## CTHT_0044010 – 26S proteasome regulatory subunit-like protein, Chaetomium thermophilum

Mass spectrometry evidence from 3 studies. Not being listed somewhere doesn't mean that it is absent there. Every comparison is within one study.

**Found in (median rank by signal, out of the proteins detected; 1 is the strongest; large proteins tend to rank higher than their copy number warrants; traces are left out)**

• mycelium; rank 770 of 3700 (1 study)
• cultured cells; rank 1300 of 5000 (1 study)

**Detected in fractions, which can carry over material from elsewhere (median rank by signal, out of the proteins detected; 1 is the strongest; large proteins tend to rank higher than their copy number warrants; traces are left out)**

• cultured cells, high-molecular-weight SEC fractions; rank 170 of 3000 (1 study)